Title: Caenorhabditis elegans C39B5.5 Cystatin [C2BR91]

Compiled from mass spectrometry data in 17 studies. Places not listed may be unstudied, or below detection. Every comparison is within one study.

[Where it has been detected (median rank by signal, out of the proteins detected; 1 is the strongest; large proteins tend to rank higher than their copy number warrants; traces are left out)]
- young adult	rank 920 of 4900 (3 studies, 580 to 3100)
- whole body	rank 1300 of 5100 (4 studies, 1200 to 2100)
- whole animal	rank 1300 of 5000 (3 studies, 1100 to 1800)
- whole organism	rank 1700 of 4800 (4 studies, 1500 to 1800)
- adult worm	rank 1200 of 2100 (1 study)

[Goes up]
- tif-1A RNAi vs control RNAi at adult day 12, in whole adult Caenorhabditis elegans worms fed E. coli HT115: quantified only in tif-1A day 12 (n=5)

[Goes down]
- adult day 10 vs adult day 1, in single whole adult Caenorhabditis elegans worms: quantified only in Day 1 (n=10)
- adult day 5 vs adult day 1, in single whole adult Caenorhabditis elegans worms: quantified only in Day 1 (n=11)
- day 6 vs day 0, wild type, in insoluble protein aggregates from Caenorhabditis elegans: 4.8× (n=3)
- day 5 vs day 1 of adulthood, wild type, in whole adult C. elegans worms: 2.4× (n=4)
- day 15 vs day 1 of adulthood, wild type, in whole adult C. elegans worms: 6.9× (n=4)
- adult day 12 vs adult day 2, both control RNAi, in whole adult Caenorhabditis elegans worms fed E. coli HT115: quantified only in control day 2 (n=5)
- cisplatin (300 ug/ml, 6 h) vs untreated, in sek-1 mutants, in 1-day-old adult Caenorhabditis elegans sek-1 mutant worms: 1.5× (n=4)

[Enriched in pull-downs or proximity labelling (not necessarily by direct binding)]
- Sip1 pull-down vs pre-immune serum control, at 37 °C, in antiserum co-immunoprecipitations from lysate of mixed-stage Caenorhabditis elegans worms: quantified only in Sip1 37 °C (n=3)
- Hsp16.2 pull-down vs pre-immune serum control, at 37 °C, in antiserum co-immunoprecipitations from lysate of mixed-stage Caenorhabditis elegans worms: quantified only in Hsp16.2 37 °C (n=3)